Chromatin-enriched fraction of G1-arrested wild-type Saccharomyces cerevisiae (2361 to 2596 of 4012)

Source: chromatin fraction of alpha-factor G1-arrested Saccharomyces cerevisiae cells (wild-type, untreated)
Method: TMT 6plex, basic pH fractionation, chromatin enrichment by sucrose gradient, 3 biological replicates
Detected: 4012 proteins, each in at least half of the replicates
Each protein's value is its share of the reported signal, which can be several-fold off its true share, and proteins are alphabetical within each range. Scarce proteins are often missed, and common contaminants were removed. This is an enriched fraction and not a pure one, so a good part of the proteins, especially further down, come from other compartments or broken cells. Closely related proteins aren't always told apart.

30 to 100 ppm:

| symbol | protein name |
| --- | --- |
| ADD66 | Proteasome assembly chaperone 2 |
| AEP2 | ATPase expression protein 2, mitochondrial |
| AFG3 | Mitochondrial inner membrane m-AAA protease component YTA10 |
| AGE2 | ADP-ribosylation factor GTPase-activating protein effector protein 2 |
| AIM23 | Altered inheritance of mitochondria protein 23, mitochondrial |
| AIM29 | Altered inheritance rate of mitochondria protein 29 |
| ALG2 | Alpha-1,3/1,6-mannosyltransferase ALG2 |
| ALG5 | Dolichyl-phosphate beta-glucosyltransferase |
| APC11 | Anaphase-promoting complex subunit 11 |
| APC4 | Anaphase-promoting complex subunit 4 |
| APE3 | Aminopeptidase Y |
| APL1 | AP-2 complex subunit beta |
| APL3 | AP-2 complex subunit alpha |
| ARC18 | Actin-related protein 2/3 complex subunit 3 |
| ARG7 | Arginine biosynthesis bifunctional protein ArgJ, mitochondrial |
| ARH1 | Probable NADPH:adrenodoxin oxidoreductase, mitochondrial |
| ASF1 | Histone chaperone ASF1 |
| ATP11 | Protein ATP11, mitochondrial |
| ATP3 | ATP synthase subunit gamma, mitochondrial |
| ATP7 | ATP synthase subunit d, mitochondrial |
| AYR1 | NADPH-dependent 1-acyldihydroxyacetone phosphate reductase |
| BCS1 | Mitochondrial chaperone BCS1 |
| BMT2 | 25S rRNA (adenine(2142)-N(1))-methyltransferase |
| BRE2 | COMPASS component BRE2 |
| BUD13 | Pre-mRNA-splicing factor CWC26 |
| BUD20 | Bud site selection protein 20 |
| BUD31 | Pre-mRNA-splicing factor BUD31 |
| CAB1 | Pantothenate kinase CAB1 |
| CAD1 | AP-1-like transcription factor YAP2 |
| CAK1 | Serine/threonine-protein kinase CAK1 |
| CBC2 | Nuclear cap-binding protein subunit 2 |
| CDC15 | Cell division control protein 15 |
| CDC21 | Thymidylate synthase |
| CDC50 | Phospholipid-transporting ATPase accessory subunit CDC50 |
| CDC8 | Thymidylate kinase |
| CHS6 | Chitin biosynthesis protein CHS6 |
| CKS1 | Cyclin-dependent kinases regulatory subunit |
| COX6 | Cytochrome c oxidase subunit 6, mitochondrial |
| COX9 | Cytochrome c oxidase subunit 9, mitochondrial |
| CTM1 | Cytochrome c lysine N-methyltransferase 1 |
| CTP1 | Tricarboxylate transport protein |
| CUS1 | Cold sensitive U2 snRNA suppressor 1 |
| CWC25 | Pre-mRNA-splicing factor CWC25 |
| CYM1 | Presequence protease, mitochondrial |
| DDI1 | DNA damage-inducible protein 1 |
| DFM1 | DER1-like family member protein 1 |
| DGA1 | Diacylglycerol O-acyltransferase 1 |
| DSE1 | Protein DSE1 |
| DSL1 | Protein transport protein DSL1 |
| DYN1 | Dynein heavy chain, cytoplasmic |
| DYN2 | Dynein light chain 1, cytoplasmic |
| EAF1 | Chromatin modification-related protein EAF1 |
| EAP1 | Protein EAP1 |
| ECM25 | Protein ECM25 |
| ECM33 | Cell wall protein ECM33 |
| EMA19 | Efficient mitochondria targeting-associated protein 19 |
| EMI2 | Putative glucokinase-2 |
| ENT5 | Epsin-5 |
| ENV11 | Late endosome and vacuole interface protein 11 |
| ERG12 | Mevalonate kinase |
| ESL2 | EST/SMG-like protein 2 |
| FAU1 | 5-formyltetrahydrofolate cyclo-ligase |
| FCY1 | Cytosine deaminase |
| FIS1 | Mitochondrial fission 1 protein |
| FMC1 | ATP synthase assembly factor FMC1, mitochondrial |
| FRA1 | Putative Xaa-Pro aminopeptidase FRA1 |
| FYV8 | Protein FYV8 |
| GAT1 | Transcriptional regulatory protein GAT1 |
| GDH1 | NADP-specific glutamate dehydrogenase 1 |
| GGA1 | ADP-ribosylation factor-binding protein GGA1 |
| GIM5 | Prefoldin subunit 5 |
| GLE1 | mRNA export factor GLE1 |
| GPN3 | GPN-loop GTPase 3 |
| GPT2 | Glycerol-3-phosphate O-acyltransferase 2 |
| GTB1 | Glucosidase 2 subunit beta |
| GTR2 | GTP-binding protein GTR2 |
| GTS1 | Protein GTS1 |
| HEM4 | Uroporphyrinogen-III synthase |
| HIS1 | ATP phosphoribosyltransferase |
| HOC1 | Putative glycosyltransferase HOC1 |
| HRQ1 | ATP-dependent helicase HRQ1 |
| HSE1 | Class E vacuolar protein-sorting machinery protein HSE1 |
| HSM3 | DNA mismatch repair protein HSM3 |
| HSP31 | Glutathione-independent glyoxalase HSP31 |
| IBD2 | Protein IBD2 |
| IES4 | Ino eighty subunit 4 |
| INM1 | Inositol monophosphatase 1 |
| INM2 | Inositol monophosphatase 2 |
| ISY1 | Pre-mRNA-splicing factor ISY1 |
| JLP2 | Protein JLP2 |
| KAE1 | tRNA N6-adenosine threonylcarbamoyltransferase |
| KAP120 | Importin beta-like protein KAP120 |
| KAP122 | Importin beta-like protein KAP122 |
| KAR1 | Cell division control protein KAR1 |
| KEL1 | Kelch repeat-containing protein 1 |
| KTR6 | Mannosyltransferase KTR6 |
| LEO1 | RNA polymerase-associated protein LEO1 |
| LEU2 | 3-isopropylmalate dehydrogenase |
| LRP1 | Exosome complex protein LRP1 |
| LUC7 | Protein LUC7 |
| MAS1 | Mitochondrial-processing peptidase subunit beta |
| MID2 | Cell wall integrity sensor MID2 |
| MIH1 | M-phase inducer phosphatase |
| MMS21 | E3 SUMO-protein ligase MMS21 |
| MNN5 | Alpha-1,2-mannosyltransferase MNN5 |
| MNR2 | Manganese resistance protein MNR2 |
| MOB2 | CBK1 kinase activator protein MOB2 |
| MPT5 | Suppressor protein MPT5 |
| MRP2 | Small ribosomal subunit protein uS14m |
| MRPL28 | Large ribosomal subunit protein mL40 |
| MRPS17 | Small ribosomal subunit protein uS17m |
| MRX1 | MIOREX complex component 1 |
| MRX9 | MIOREX complex component 9 |
| MSD1 | Aspartate--tRNA ligase, mitochondrial |
| MTC4 | Maintenance of telomere capping protein 4 |
| MTG1 | Mitochondrial GTPase 1 |
| MUD2 | Splicing factor MUD2 |
| MVD1 | Diphosphomevalonate decarboxylase |
| NFI1 | E3 SUMO-protein ligase SIZ2 |
| NHP6B | Non-histone chromosomal protein 6B |
| NPR1 | Nitrogen permease reactivator protein |
| NRK1 | Nicotinamide riboside kinase |
| NSE1 | Non-structural maintenance of chromosomes element 1 |
| NSG1 | Protein NSG1 |
| NTG1 | Endonuclease III homolog 1 |
| NUD1 | Protein NUD1 |
| ODC1 | Mitochondrial 2-oxodicarboxylate carrier 1 |
| OST2 | Dolichyl-diphosphooligosaccharide--protein glycosyltransferase subunit OST2 |
| PAM18 | Mitochondrial import inner membrane translocase subunit TIM14 |
| PBN1 | Protein PBN1 |
| PDR17 | Phosphatidylinositol transfer protein PDR17 |
| PEF1 | Peflin |
| PEX31 | Peroxisomal membrane protein PEX31 |
| PGS1 | CDP-diacylglycerol--glycerol-3-phosphate 3-phosphatidyltransferase |
| PHO13 | 4-nitrophenylphosphatase |
| PHO4 | Phosphate system positive regulatory protein PHO4 |
| PLC1 | 1-phosphatidylinositol 4,5-bisphosphate phosphodiesterase 1 |
| PLP2 | Phosducin-like protein 2 |
| PMS1 | DNA mismatch repair protein PMS1 |
| PPM1 | Leucine carboxyl methyltransferase 1 |
| PRM5 | Pheromone-regulated membrane protein 5 |
| PRP16 | Pre-mRNA-splicing factor ATP-dependent RNA helicase PRP16 |
| PSR1 | Phosphatase PSR1 |
| PSY2 | Serine/threonine-protein phosphatase 4 regulatory subunit 3 |
| PTH2 | Peptidyl-tRNA hydrolase 2 |
| PTP2 | Tyrosine-protein phosphatase 2 |
| PUP2 | Proteasome subunit alpha type-5 |
| QCR8 | Cytochrome b-c1 complex subunit 8, mitochondrial |
| RAD26 | DNA repair and recombination protein RAD26 |
| RAM2 | Protein farnesyltransferase/geranylgeranyltransferase type-1 subunit alpha |
| REI1 | Cytoplasmic 60S subunit biogenesis factor REI1 |
| REX3 | RNA exonuclease 3 |
| RHO3 | GTP-binding protein RHO3 |
| RIB2 | Bifunctional protein RIB2 |
| RIC1 | Guanine nucleotide exchange factor subunit RIC1 |
| RIF1 | Telomere length regulator protein RIF1 |
| RMD1 | Sporulation protein RMD1 |
| RML2 | Large ribosomal subunit protein uL2m |
| ROX1 | Repressor ROX1 |
| RPB7 | DNA-directed RNA polymerase II subunit RPB7 |
| RRP4 | Exosome complex component RRP4 |
| RSM19 | Small ribosomal subunit protein uS19m |
| RTC4 | Restriction of telomere capping protein 4 |
| SAK1 | SNF1-activating kinase 1 |
| SAT4 | Serine/threonine-protein kinase HAL4/SAT4 |
| SCT1 | Glycerol-3-phosphate O-acyltransferase 1 |
| SDS24 | Protein SDS24 |
| SEC2 | Rab guanine nucleotide exchange factor SEC2 |
| SEC28 | Coatomer subunit epsilon |
| SED5 | Integral membrane protein SED5 |
| SFI1 | Protein SFI1 |
| SGT1 | Protein SGT1 |
| SGT2 | Small glutamine-rich tetratricopeptide repeat-containing protein 2 |
| SLX1 | Structure-specific endonuclease subunit SLX1 |
| SNT1 | Probable DNA-binding protein SNT1 |
| SNX41 | Sorting nexin-41 |
| SOG2 | Leucine-rich repeat-containing protein SOG2 |
| SPT23 | Protein SPT23 |
| SRB8 | Mediator of RNA polymerase II transcription subunit 12 |
| SRY1 | L-threo-3-hydroxyaspartate ammonia-lyase |
| SSF2 | Ribosome biogenesis protein SSF2 |
| SSO2 | Protein SSO2 |
| SSQ1 | Iron-sulfur cluster biogenesis chaperone, mitochondrial |
| SSU72 | RNA polymerase II subunit A C-terminal domain phosphatase SSU72 |
| STE18 | Guanine nucleotide-binding protein subunit gamma |
| STP1 | Transcription factor STP1 |
| STV1 | V-type proton ATPase subunit a, Golgi isoform |
| SYH1 | SMY2 homolog 2 |
| TAF3 | Transcription initiation factor TFIID subunit 3 |
| TAP42 | Type 2A phosphatase-associated protein 42 |
| TDA9 | Probable transcription factor TDA9 |
| TIM10 | Mitochondrial import inner membrane translocase subunit TIM10 |
| TIM22 | Mitochondrial import inner membrane translocase subunit TIM22 |
| TOA2 | Transcription initiation factor IIA subunit 2 |
| TRM7 | tRNA (cytidine(32)/guanosine(34)-2'-O)-methyltransferase |
| TSC10 | 3-ketodihydrosphingosine reductase TSC10 |
| TSR4 | 20S rRNA accumulation protein 4 |
| TYE7 | Transcription factor TYE7 |
| USA1 | U1 SNP1-associating protein 1 |
| UTR2 | Congo red hypersensitive protein 2 |
| VAC14 | Vacuole morphology and inheritance protein 14 |
| VHR1 | Transcription factor VHR1 |
| VHR2 | Transcription factor VHR2 |
| VID30 | GID complex subunit 1 |
| VPS30 | Vacuolar protein sorting-associated protein 30 |
| VPS52 | Vacuolar protein sorting-associated protein 52 |
| VPS54 | Vacuolar protein sorting-associated protein 54 |
| WAR1 | Weak acid resistance protein 1 |
| YAP1 | AP-1-like transcription factor YAP1 |
| YCR043C | Uncharacterized protein YCR043C |
| YDL157C | Uncharacterized protein YDL157C, mitochondrial |
| YDR514C | Uncharacterized protein YDR514C |
| YFR045W | Uncharacterized mitochondrial carrier YFR045W |
| YGK1 | 5'-deoxynucleotidase YGK1 |
| YGR021W | Probable transcriptional regulatory protein HAH1 |
| YGR210C | Uncharacterized GTP-binding protein YGR210C |
| YIR035C | Uncharacterized oxidoreductase YIR035C |
| YJL068C | S-formylglutathione hydrolase |
| YJR096W | Uncharacterized oxidoreductase YJR096W |
| YKR070W | Mitochondrial hydrolase YKR070W |
| YLR118C | Acyl-protein thioesterase 1 |
| YLR257W | Uncharacterized protein YLR257W |
| YLR326W | Uncharacterized membrane protein YLR326W |
| YLR352W | F-box protein YLR352W |
| YLR460C | Uncharacterized protein YLR460C |
| YMR130W | Uncharacterized protein YMR130W |
| YMR196W | Uncharacterized protein YMR196W |
| YMR209C | Uncharacterized protein YMR209C |
| YOR296W | Uncharacterized protein YOR296W |
| YPL067C | Uncharacterized protein YPL067C |
| YPR089W | Dilute domain-containing protein YPR089W |
| YPR147C | Lipid droplet-associated triacylglycerol lipase |
| YPR148C | Uncharacterized protein YPR148C |
| YPT32 | GTP-binding protein YPT32/YPT11 |
| YSC84 | Protein YSC84 |
| YVC1 | Calcium channel YVC1 |